# ATP5F1C ATP synthase F(1) complex subunit gamma, mitochondrial, Macaca fascicularis

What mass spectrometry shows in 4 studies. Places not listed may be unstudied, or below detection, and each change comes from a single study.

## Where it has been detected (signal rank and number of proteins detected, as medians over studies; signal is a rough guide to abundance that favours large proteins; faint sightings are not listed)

• cerebral cortex: rank 200 of 5300 (1 study)
• spinal cord: rank 240 of 5200 (1 study)
• liver: rank 280 of 4300 (1 study)
• sperm: rank 170 of 1500 (1 study)

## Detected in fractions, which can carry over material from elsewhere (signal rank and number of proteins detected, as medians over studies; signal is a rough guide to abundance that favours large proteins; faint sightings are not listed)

• cerebral cortex, synaptosomes: rank 400 of 7900 (1 study)